Title: P4HA2 (Prolyl 4-hydroxylase subunit alpha 2) in Chlorocebus sabaeus

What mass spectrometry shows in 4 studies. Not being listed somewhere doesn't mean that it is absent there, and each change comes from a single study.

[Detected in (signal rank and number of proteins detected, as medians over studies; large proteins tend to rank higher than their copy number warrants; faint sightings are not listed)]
• Vero E6 cells (Chlorocebus sabaeus with Severe acute respiratory syndrome coronavirus 2); no. 1300 of 4400 (3 studies, 1200 to 1500)
• Vero E6 cells; no. 1400 of 5100 (2 studies, 1200 to 1600)
• COS-7 cells; no. 1800 of 7900 (1 study)